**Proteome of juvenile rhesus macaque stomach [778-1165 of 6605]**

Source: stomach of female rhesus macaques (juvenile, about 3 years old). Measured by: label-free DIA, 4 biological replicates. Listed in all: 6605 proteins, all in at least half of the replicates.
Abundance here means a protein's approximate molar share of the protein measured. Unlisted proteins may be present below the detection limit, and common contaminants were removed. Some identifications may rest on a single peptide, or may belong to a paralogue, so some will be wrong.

778. ELAVL1 – ELAV-like protein	100 ppm
779. H9H2M7	100 ppm
780. TCN1 – Transcobalamin 1	100 ppm
781. SEC23B – Protein transport protein SEC23	100 ppm
782. HBQ1 – Hemoglobin subunit theta 1	100 ppm
783. RPL35 – Large ribosomal subunit protein uL29	100 ppm
784. PGRMC2 – Membrane-associated progesterone receptor component 2	100 ppm
785. ORM1 – Alpha-1-acid glycoprotein	100 ppm
786. CEP290 – Centrosomal protein of 290 kDa	100 ppm
787. SERPINB9 – Serpin B9	100 ppm
788. PSMB2 – Proteasome subunit beta	100 ppm
789. DPP3 – Dipeptidyl peptidase 3	100 ppm
790. SNX3 – Sorting nexin-3	100 ppm
791. ERGIC1 – Endoplasmic reticulum-Golgi intermediate compartment protein	100 ppm
792. GFUS – GDP-L-fucose synthase	100 ppm
793. FBL – Fibrillarin	100 ppm
794. SPR – Sepiapterin reductase	100 ppm
795. A0A1D5Q7F7	100 ppm
796. PSME2 – Proteasome activator complex subunit 2	100 ppm
797. SEC61G – Protein transport protein Sec61 subunit gamma	100 ppm
798. SEC31A – Protein transport protein Sec31A	100 ppm
799. CAVIN2 – Caveolae associated protein 2	100 ppm
800. ARHGDIB – Rho GDP dissociation inhibitor beta	99 ppm
801. PSMA7 – Proteasome subunit alpha type	99 ppm
802. SAMHD1 – Deoxynucleoside triphosphate triphosphohydrolase SAMHD1	99 ppm
803. EGK_13050 – Estradiol 17-beta-dehydrogenase 2	98 ppm
804. SERPINB8 – Serpin B8 isoform a	98 ppm
805. A0A1D5QGS0	98 ppm
806. A0A1D5QIE6	98 ppm
807. TM9SF4 – Transmembrane 9 superfamily member	98 ppm
808. CYFIP1 – Cytoplasmic FMR1-interacting protein 1 isoform a	98 ppm
809. F6YSK1 – Ig-like domain-containing protein	98 ppm
810. A0A1D5RIU6	97 ppm
811. CTNNB1 – Catenin beta-1	97 ppm
812. A0A1D5R5C9	97 ppm
813. NQO1 – NAD(P)H dehydrogenase [quinone] 1	96 ppm
814. PLG – Plasminogen	96 ppm
815. VAT1 – Synaptic vesicle membrane protein VAT-1 homolog	96 ppm
816. EPRS – Bifunctional glutamate/proline--tRNA ligase	96 ppm
817. EIF2S1 – Eukaryotic translation initiation factor 2 subunit 1	96 ppm
818. PRKCSH – Glucosidase 2 subunit beta	96 ppm
819. F7HB63 – SRCR domain-containing protein	96 ppm
820. RAB6A – small monomeric GTPase	96 ppm
821. GSTK1 – Glutathione S-transferase kappa	95 ppm
822. HNRNPH3 – Heterogeneous nuclear ribonucleoprotein H3 isoform a	95 ppm
823. CYP2S1 – Cytochrome P450	95 ppm
824. F6Y7M3	95 ppm
825. RPL8 – Large ribosomal subunit protein uL2	95 ppm
826. A0A1D5QFL2	94 ppm
827. PAFAH1B3 – Platelet-activating factor acetylhydrolase IB subunit alpha1	94 ppm
828. AKR1A1 – Aldo-keto reductase family 1 member A1	94 ppm
829. BGN – Biglycan	94 ppm
830. AK3 – Adenylate kinase 3	94 ppm
831. ERLIN2 – Erlin	94 ppm
832. PAFAH1B1 – Platelet-activating factor acetylhydrolase IB subunit alpha	93 ppm
833. ETHE1 – Persulfide dioxygenase ETHE1, mitochondrial	93 ppm
834. COL18A1 – Collagen alpha-1(XVIII) chain isoform 2	93 ppm
835. PPIF – Peptidyl-prolyl cis-trans isomerase	93 ppm
836. IKBIP – Inhibitor of nuclear factor kappa-B kinase-interacting protein isoform 2	93 ppm
837. ATP5E – ATP synthase F1 subunit epsilon	93 ppm
838. A0A1D5QUI1	92 ppm
839. PDLIM5 – PDZ and LIM domain 5	92 ppm
840. A0A1D5Q082	92 ppm
841. SPINK1 – Serine peptidase inhibitor Kazal type 1	92 ppm
842. A0A1D5QD61	92 ppm
843. FANCI – FA complementation group I	92 ppm
844. SYNE3 – Nesprin-3	92 ppm
845. GLG1 – Golgi apparatus protein 1	91 ppm
846. Mamu-A1 – A1 protein	91 ppm
847. A0A1D5Q585	91 ppm
848. COL15A1 – Collagen alpha-1(XV) chain	91 ppm
849. B4GALT5 – glucosylceramide beta-1,4-galactosyltransferase	91 ppm
850. RAB3C – Ras-related protein Rab-3	91 ppm
851. ADSS2 – Adenylosuccinate synthetase isozyme 2	90 ppm
852. OGDHL – 2-oxoglutarate dehydrogenase-like, mitochondrial	90 ppm
853. NARS2 – Asparaginyl-tRNA synthetase	90 ppm
854. F6VSH3	90 ppm
855. A0A1D5R8E2	89 ppm
856. F6X927	89 ppm
857. F6RSH7	89 ppm
858. ERICH3 – Quinone oxidoreductase	89 ppm
859. QARS1 – Glutamine--tRNA ligase	89 ppm
860. EGK_20887 – Lysosome-associated membrane glycoprotein 2	89 ppm
861. CACYBP – Calcyclin-binding protein	88 ppm
862. A0A1D5Q7D1	88 ppm
863. DNPEP – Aspartyl aminopeptidase	88 ppm
864. A0A1D5R1N5	88 ppm
865. UBE2D3 – E2 ubiquitin-conjugating enzyme	88 ppm
866. EGK_19480 – Peptidyl-prolyl cis-trans isomerase	88 ppm
867. RTN3 – Reticulon	88 ppm
868. ATP8 – ATP synthase complex subunit 8	88 ppm
869. VPS26A – VPS26, retromer complex component A	88 ppm
870. USP5 – Ubiquitin carboxyl-terminal hydrolase	88 ppm
871. HNRNPL – Heteroous nuclear ribonucleoprotein L	88 ppm
872. LRPPRC – Leucine-rich PPR motif-containing protein, mitochondrial	88 ppm
873. PSMA5 – Proteasome subunit alpha type	87 ppm
874. KNTC1 – Kinetochore associated 1	87 ppm
875. A0A1D5QNX0 – Small ribosomal subunit protein eS17	87 ppm
876. EGK_09812 – Basigin	87 ppm
877. NPEPPS – Aminopeptidase	87 ppm
878. PDLIM1 – PDZ and LIM domain 1	87 ppm
879. RARS1 – Arginine--tRNA ligase, cytoplasmic	86 ppm
880. EGK_04078 – Leukotriene A(4) hydrolase	86 ppm
881. EGK_11526 – ILEI/PANDER domain-containing protein	86 ppm
882. FH – Fumarate hydratase, mitochondrial	86 ppm
883. F7G702	85 ppm
884. A0A1D5Q1D2	85 ppm
885. OXCT1 – Succinyl-CoA:3-ketoacid-coenzyme A transferase	85 ppm
886. INPP5D – phosphatidylinositol-3,4,5-trisphosphate 5-phosphatase	85 ppm
887. SEC61B – Protein transport protein Sec61 subunit beta	85 ppm
888. PLS1 – Plastin 1	85 ppm
889. EIF4A3 – Eukaryotic initiation factor 4A-III	85 ppm
890. A0A1D5Q513	85 ppm
891. MARS1 – Methionine--tRNA ligase, cytoplasmic	85 ppm
892. LAMA4 – Laminin subunit alpha-4	84 ppm
893. F6SSZ5	84 ppm
894. SERPING1 – Plasma protease C1 inhibitor	84 ppm
895. MT1E – Metallothionein	84 ppm
896. A0A1D5Q7J2	84 ppm
897. TMT1A – Thiol methyltransferase 1A	84 ppm
898. F6PTJ8	84 ppm
899. PSMA3 – Proteasome subunit alpha type	84 ppm
900. FBLN1 – Fibulin-1	84 ppm
901. SULT1C4 – Sulfotransferase	84 ppm
902. APOA1BP – NAD(P)H-hydrate epimerase	84 ppm
903. RAP1B – small monomeric GTPase	84 ppm
904. EGK_15956 – All-trans-retinol dehydrogenase [NAD(+)] ADH7	83 ppm
905. PADI2 – Protein-arginine deiminase	83 ppm
906. USMG5 – Up-regulated during skeletal muscle growth protein 5	83 ppm
907. F7GJL7	83 ppm
908. F7FBU3	83 ppm
909. ACSS1 – Acetyl-coenzyme A synthetase	83 ppm
910. ARHGAP31 – Rho GTPase activating protein 31	83 ppm
911. A0A1D5QYW6	83 ppm
912. A0A1D5RF77	82 ppm
913. ACSS2 – Acetyl-coenzyme A synthetase, cytoplasmic	82 ppm
914. EGK_04259 – Cytochrome c oxidase subunit	82 ppm
915. CARHSP1 – Calcium-regulated heat-stable protein 1	82 ppm
916. A0A1D5QU77	82 ppm
917. A0A1D5QPG0	81 ppm
918. PCBD1 – Pterin-4-alpha-carbinolamine dehydratase	81 ppm
919. PDLIM4 – PDZ and LIM domain protein 4	81 ppm
920. DUSP3 – Dual specificity protein phosphatase	81 ppm
921. GMPPB – Mannose-1-phosphate guanylyltransferase catalytic subunit beta	81 ppm
922. SLC25A42 – Mitochondrial coenzyme A transporter SLC25A42	81 ppm
923. GPX1 – Glutathione peroxidase	81 ppm
924. EGK_08894 – Beta-2-glycoprotein 1	81 ppm
925. NDUFC2 – NADH dehydrogenase [ubiquinone] 1 subunit C2	80 ppm
926. EGK_19765 – small monomeric GTPase	80 ppm
927. DHX15 – ATP-dependent RNA helicase DHX15	80 ppm
928. NDUFB4 – NADH dehydrogenase [ubiquinone] 1 beta subcomplex subunit 4	79 ppm
929. RTRAF – RNA transcription, translation and transport factor protein	79 ppm
930. KRAS – small monomeric GTPase	79 ppm
931. A0A1D5QFW7	79 ppm
932. EGK_00474 – RRM domain-containing protein	79 ppm
933. IMMT – MICOS complex subunit MIC60	78 ppm
934. EGK_09508 – Tubulin beta chain	78 ppm
935. SERPINH1 – Serpin H1	78 ppm
936. F6VWI4	78 ppm
937. F6VZ47	78 ppm
938. SRP9 – Signal recognition particle 9 kDa protein	77 ppm
939. ATP4A – Potassium-transporting ATPase alpha chain 1	77 ppm, seen in 3 of 4
940. G7N104	77 ppm
941. PSMC4 – 26S proteasome regulatory subunit 6B	77 ppm
942. A0A1D5R9A4	77 ppm
943. F7GNS6	77 ppm
944. NIT2 – Omega-amidase NIT2	77 ppm
945. TMED7 – Transmembrane emp24 domain-containing protein 7	77 ppm
946. SLC25A10 – Mitochondrial dicarboxylate carrier	76 ppm
947. NDUFA13 – NADH dehydrogenase [ubiquinone] 1 alpha subcomplex subunit 13	76 ppm
948. SF3B1 – Splicing factor 3B subunit 1	76 ppm
949. RTCB – RNA-splicing ligase RtcB homolog	76 ppm
950. NDUFV2 – NADH dehydrogenase [ubiquinone] flavoprotein 2, mitochondrial	76 ppm
951. APMAP – Adipocyte plasma membrane-associated protein	76 ppm
952. WARS – Tryptophan--tRNA ligase, cytoplasmic	76 ppm
953. NDUFS4 – NADH dehydrogenase [ubiquinone] iron-sulfur protein 4, mitochondrial	76 ppm
954. UGGT1 – UDP-glucose ceramide glucosyltransferase-like 1	76 ppm
955. EIF3A – Eukaryotic translation initiation factor 3 subunit A	76 ppm
956. NDUFA9 – NADH dehydrogenase [ubiquinone] 1 alpha subcomplex subunit 9, mitochondrial	76 ppm
957. A0A1D5RAS1	76 ppm
958. A0A1D5RKP9	76 ppm
959. NDUFA10 – NADH dehydrogenase [ubiquinone] 1 alpha subcomplex subunit 10, mitochondrial	75 ppm
960. ATP5PF – ATP synthase peripheral stalk subunit F6, mitochondrial	75 ppm
961. F7F0H8	75 ppm
962. EIF6 – Eukaryotic translation initiation factor 6	75 ppm
963. IQGAP2 – Ras GTPase-activating-like protein IQGAP2	75 ppm
964. EGK_04990 – Protein phosphatase 1 regulatory subunit 7	75 ppm
965. RAB27B – small monomeric GTPase	75 ppm
966. LOC705696 – Eukaryotic translation initiation factor 3 subunit C	74 ppm
967. A0A1D5QQW6	74 ppm
968. NAPA – Alpha-soluble NSF attachment protein	74 ppm
969. PSMC5 – 26S proteasome regulatory subunit 8	74 ppm
970. EGK_11809 – Histidine-rich glycoprotein	73 ppm
971. EIF4A2 – RNA helicase	73 ppm
972. HTATIP2 – Protein HTATIP2	73 ppm
973. PRPF19 – Pre-mRNA-processing factor 19	73 ppm
974. A0A1D5QBY6	73 ppm
975. SUCLA2 – Succinate--CoA ligase [ADP-forming] subunit beta, mitochondrial	73 ppm
976. CSE1L – Exportin-2	73 ppm
977. SULT1C2 – Sulfotransferase	73 ppm
978. DAZAP1 – Cold-inducible RNA-binding protein	73 ppm
979. JUP – Junction plakoglobin	73 ppm
980. HAGH – Hydroxyacylglutathione hydrolase, mitochondrial	72 ppm
981. Mamu-B – MHC class I antigen	72 ppm
982. AARS – Alanine--tRNA ligase	72 ppm
983. PLP2 – Proteolipid protein 2	72 ppm
984. HEXB – Beta-hexosaminidase	72 ppm
985. ASAH1 – Acid ceramidase	72 ppm
986. PSMB4 – Proteasome subunit beta	72 ppm
987. A0A1D5Q2F2	72 ppm
988. NAGK – N-acetyl-D-glucosamine kinase	72 ppm
989. PAPSS2 – 3'-phosphoadenosine 5'-phosphosulfate synthase 2	72 ppm
990. KANSL1L – Long-chain specific acyl-CoA dehydrogenase, mitochondrial	71 ppm
991. TMEM167A – Protein kish	71 ppm
992. TMOD3 – Tropomodulin-3	71 ppm
993. NDUFA5 – NADH dehydrogenase [ubiquinone] 1 alpha subcomplex subunit 5	71 ppm
994. A0A1D5QQL7	70 ppm
995. CPNE3 – Copine-3	70 ppm
996. ACTR1A – Actin related protein 1A	70 ppm
997. MUC1 – Mucin-1	70 ppm
998. PSMD6 – 26S proteasome non-ATPase regulatory subunit 6	70 ppm
999. LOC723314 – Uncharacterized protein	70 ppm
1000. EGK_21210 – SWI/SNF Subunit INI1 DNA binding domain-containing protein	70 ppm
1001. F7GKI2	70 ppm
1002. EIF3D – Eukaryotic translation initiation factor 3 subunit D	70 ppm
1003. PPP1CB – Serine/threonine-protein phosphatase	70 ppm
1004. A0A1D5RBQ9	69 ppm
1005. HDGF – Heparin binding growth factor	69 ppm
1006. EGK_14450 – Desmoplakin	69 ppm
1007. IARS – Isoleucine--tRNA ligase, cytoplasmic	69 ppm
1008. CYB5A – Cytochrome b5	69 ppm
1009. NUTF2 – Nuclear transport factor 2	69 ppm
1010. GET3 – Guided entry of tail-anchored proteins factor 3, ATPase	69 ppm
1011. EGK_17680 – Secretory carrier-associated membrane protein	69 ppm
1012. UBE2I – Ubiquitin conjugating enzyme E2 I	69 ppm
1013. EGK_19637 – Growth/differentiation factor 10	69 ppm
1014. ADD3 – Gamma-adducin isoform b	69 ppm
1015. A0A1D5QLC1	69 ppm
1016. PLCH1 – Phosphoinositide phospholipase C	69 ppm
1017. A0A1D5REF1	68 ppm
1018. A0A0H4LDU5 – Immunglobulin light chain variable region	68 ppm
1019. CPA3 – Carboxypeptidase A3	68 ppm
1020. YARS1 – Tyrosine--tRNA ligase	68 ppm
1021. SSBP1 – Single-stranded DNA-binding protein, mitochondrial	68 ppm
1022. DDAH2 – DDAH family member 2, ADMA-independent	68 ppm
1023. EGK_06285 – Mitochondrial carrier homolog 2	68 ppm
1024. LSM3 – U6 snRNA-associated Sm-like protein LSm3	68 ppm
1025. EGK_16308 – Uncharacterized protein	68 ppm
1026. F7HAK4	68 ppm
1027. F7BS81	67 ppm
1028. PSMD14 – 26S proteasome non-ATPase regulatory subunit 14	67 ppm
1029. VSIG1 – V-set and immunoglobulin domain-containing protein 1	67 ppm
1030. A0A1D5QBF8	67 ppm
1031. EGK_01062 – Adenosylhomocysteinase	67 ppm
1032. A0A1D5QYT5	67 ppm
1033. DDB1 – DNA damage-binding protein 1	67 ppm
1034. F6S8C8	67 ppm
1035. ARPC5L – Actin-related protein 2/3 complex subunit 5	67 ppm
1036. EGK_05444 – T-complex protein 1 subunit eta	67 ppm
1037. PUM1 – Pumilio homolog 1	67 ppm, seen in 3 of 4
1038. CHP1 – Calcineurin like EF-hand protein 1	67 ppm
1039. C10orf116 – Adipose specific 2	67 ppm
1040. NOP58 – Nucleolar protein 58	67 ppm
1041. ACADS – Short-chain specific acyl-CoA dehydrogenase, mitochondrial	66 ppm
1042. CNN2 – Calponin	66 ppm
1043. PSMD2 – 26S proteasome non-ATPase regulatory subunit 2	66 ppm
1044. TMEM198 – Transmembrane protein 198	66 ppm
1045. LTBP4 – Latent-transforming growth factor beta-binding protein 4	66 ppm
1046. F6SHW5	66 ppm
1047. MGST3 – Glutathione S-transferase 3, mitochondrial	66 ppm
1048. ENSA – Alpha-endosulfine	66 ppm
1049. PFKL – ATP-dependent 6-phosphofructokinase	66 ppm
1050. PYGB – Alpha-1,4 glucan phosphorylase	65 ppm
1051. ETF1 – Eukaryotic peptide chain release factor subunit 1	65 ppm
1052. LANCL1 – Glutathione S-transferase LANCL1	65 ppm
1053. A0A1D5QC08	65 ppm
1054. F7FEL4	65 ppm
1055. MAP3K3 – mitogen-activated protein kinase kinase kinase	65 ppm
1056. A0A1D5Q5D5	65 ppm
1057. ATP2A2 – Calcium-transporting ATPase	65 ppm
1058. USO1 – General vesicular transport factor p115	64 ppm
1059. SRPRB – Signal recognition particle receptor subunit beta	64 ppm
1060. A0A1D5Q182	64 ppm
1061. KARS – Lysine--tRNA ligase	64 ppm
1062. PCMT1 – Protein-L-isoaspartate O-methyltransferase	64 ppm
1063. NDUFA2 – NADH dehydrogenase [ubiquinone] 1 alpha subcomplex subunit 2	64 ppm
1064. PRKACB – cAMP-dependent protein kinase	64 ppm
1065. STARD9 – StAR-related lipid transfer protein 9	64 ppm
1066. PARP1 – Poly [ADP-ribose] polymerase	64 ppm
1067. SARS1 – Serine--tRNA ligase, cytoplasmic	64 ppm
1068. A0A1D5QUZ8	64 ppm
1069. F13A1 – Coagulation factor XIII A chain	64 ppm
1070. EGK_15366 – Protein LEG1 homolog	64 ppm
1071. EGK_19726 – SEC24 homolog C, COPII coat complex component	64 ppm
1072. F6VE77	64 ppm
1073. F6Z6Q9	64 ppm
1074. A0A1D5R1M9 – S-phase kinase-associated protein 1	63 ppm
1075. SYNPO2 – Synaptopodin-2 isoform b	63 ppm
1076. EGK_06115 – Neuroblast differentiation-associated protein AHNAK	63 ppm
1077. NIBAN1 – Niban apoptosis regulator 1	63 ppm
1078. FIS1 – Claudin	63 ppm
1079. PRAF2 – PRA1 family protein	63 ppm
1080. A0A1D5QFV4	63 ppm
1081. CAMK2D – calcium/calmodulin-dependent protein kinase	63 ppm
1082. EGK_03995 – Rabenosyn, RAB effector	63 ppm
1083. STT3B – Dolichyl-diphosphooligosaccharide--protein glycosyltransferase subunit STT3B	63 ppm
1084. AP2A1 – AP-2 complex subunit alpha	63 ppm
1085. MATR3 – Matrin-3	62 ppm
1086. HP1BP3 – Heterochromatin protein 1-binding protein 3	62 ppm
1087. ADA – Adenosine deaminase	62 ppm
1088. PRPS2 – Ribose-phosphate pyrophosphokinase 2	62 ppm
1089. F7GYA0	62 ppm
1090. EGK_10871 – U1 small nuclear ribonucleoprotein 70 kDa	62 ppm
1091. SSB – La ribonucleoprotein	62 ppm
1092. H9H302 – Immunoglobulin lambda variable 3-9	62 ppm
1093. ND3 – NADH-ubiquinone oxidoreductase chain 3	62 ppm
1094. A0A1D5QV29	62 ppm
1095. A0A1D5R5M1	62 ppm
1096. A0A1D5Q0F3	62 ppm
1097. A0A1D5Q490	62 ppm
1098. RAB43 – Ras-related protein Rab-43	61 ppm
1099. LCN2 – Neutrophil gelatinase-associated lipocalin	61 ppm
1100. PABPC4 – Polyadenylate-binding protein	61 ppm
1101. AP1B1 – AP complex subunit beta	61 ppm
1102. A0A1D5QE69	61 ppm
1103. ACADSB – Short/branched chain specific acyl-CoA dehydrogenase, mitochondrial	61 ppm
1104. TRIM24 – RING-type E3 ubiquitin transferase	61 ppm
1105. F6PRV3	61 ppm
1106. LIPA – Lipase	61 ppm
1107. SFXN3 – Sidoreflexin	61 ppm
1108. F6VD19	61 ppm
1109. EGK_10484 – Sodium/potassium-transporting ATPase subunit alpha	61 ppm, seen in 3 of 4
1110. EGK_14010 – 26S proteasome regulatory subunit 7	61 ppm
1111. GPD2 – Glycerol-3-phosphate dehydrogenase	61 ppm
1112. A0A1D5QJ12	60 ppm
1113. PCYOX1 – Prenylcysteine oxidase 1	60 ppm
1114. A0A1D5RBT1 – Chromosome 15 open reading frame 48	60 ppm
1115. LOC100427967 – Galectin	60 ppm
1116. C15orf39 – Uncharacterized protein	60 ppm, seen in 2 of 4
1117. EGK_10517 – Cytochrome c oxidase subunit 7A1, mitochondrial	60 ppm
1118. EGK_10563 – 26S proteasome non-ATPase regulatory subunit 8	60 ppm
1119. PSMB9 – Proteasome subunit beta	59 ppm
1120. VWA5A – von Willebrand factor A domain-containing protein 5A	59 ppm
1121. I2CYY2	59 ppm
1122. A0A1D5QST3	59 ppm
1123. SNX1 – Sorting nexin-1	59 ppm
1124. EGK_05658 – LIM and senescent cell antigen-like-containing domain protein	59 ppm
1125. EGK_10578 – Delta(3,5)-Delta(2,4)-dienoyl-CoA isomerase, mitochondrial	59 ppm
1126. FKBP3 – peptidylprolyl isomerase	59 ppm
1127. UCHL1 – Ubiquitin carboxyl-terminal hydrolase	59 ppm
1128. DNM1L – Dynamin-1-like protein	59 ppm
1129. GALM – Aldose 1-epimerase	59 ppm
1130. AMBP – Protein AMBP	59 ppm
1131. IDE – Insulin-degrading enzyme	59 ppm
1132. A0A1D5QG24	59 ppm
1133. HNRNPA0 – Heterogeneous nuclear ribonucleoprotein A0	59 ppm
1134. F6YRS3 – Ku domain-containing protein	58 ppm
1135. TES – Testin	58 ppm
1136. A0A1D5QQM1	58 ppm
1137. RAB1A – RAB1A, member RAS onco family	58 ppm
1138. A0A1D5Q1E8	58 ppm
1139. TIMM13 – Mitochondrial import inner membrane translocase subunit	58 ppm
1140. CLIC4 – Chloride intracellular channel protein	58 ppm
1141. AKR7A2 – Aflatoxin B1 aldehyde reductase member 2	58 ppm
1142. RAC2 – small monomeric GTPase	58 ppm
1143. SMC3 – Structural maintenance of chromosomes protein	58 ppm
1144. CST3 – Cystatin-C	58 ppm
1145. LOC722315 – Secretoglobin family 2A member 1	58 ppm, seen in 3 of 4
1146. ADD1 – Alpha-adducin	58 ppm
1147. QDPR – Dihydropteridine reductase	57 ppm
1148. CYP3A66 – Cytochrome P450 3A	57 ppm
1149. RAB5C – small monomeric GTPase	57 ppm
1150. APEH – Acylamino-acid-releasing enzyme	57 ppm
1151. PML – Protein PML	57 ppm
1152. COPE – Coatomer subunit epsilon	57 ppm
1153. NDUFS5 – NADH dehydrogenase [ubiquinone] iron-sulfur protein 5	57 ppm
1154. PPA2 – Inorganic pyrophosphatase	57 ppm
1155. ALDH1B1 – aldehyde dehydrogenase (NAD(+))	57 ppm
1156. EGK_10759 – Vasodilator-stimulated phosphoprotein	57 ppm
1157. ACSM3 – medium-chain acyl-CoA ligase	57 ppm
1158. A0A1D5QS16	57 ppm
1159. FBP1 – Fructose-1,6-bisphosphatase 1	57 ppm
1160. A0A1D5QNC7	57 ppm
1161. A0A1D5R999	57 ppm
1162. HK2 – Hexokinase-2	57 ppm
1163. G6PD – Glucose-6-phosphate 1-dehydrogenase	57 ppm
1164. GPD1L – Glycerol-3-phosphate dehydrogenase 1 like	57 ppm
1165. ACLY – ATP-citrate synthase	56 ppm